# Zea mays Ricin B-like lectin R40C1 (R40C1_1)

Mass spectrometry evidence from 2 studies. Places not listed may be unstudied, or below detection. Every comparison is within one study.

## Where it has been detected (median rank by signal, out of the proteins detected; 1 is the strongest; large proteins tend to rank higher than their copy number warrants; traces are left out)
- callus: rank 160 of 1400 (1 study)
- root: rank 880 of 5200 (1 study)

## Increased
- roots of greenhouse-grown maize plants inoculated with Andropogon virginicus soil rhizobiota; drought (40% field capacity) vs ambient moisture (80% field capacity), both with autoclaved inoculum: 2x (n=3)

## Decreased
- callus induced in culture from immature zygotic embryos of maize Tuxpeño VS-535 vs immature zygotic embryos of maize Tuxpeño VS-535; callus induced from immature embryo (one month) vs immature embryo: 3.2x (n=3)
- callus induced in culture from mature zygotic embryos of maize Tuxpeño VS-535 vs mature zygotic embryos of maize Tuxpeño VS-535; callus induced from mature embryo (one month) vs mature embryo: 1.5x (n=3)
- roots of greenhouse-grown maize plants inoculated with Andropogon virginicus soil rhizobiota; live vs autoclaved Andropogon inoculum, both under drought: 1.8x (n=3)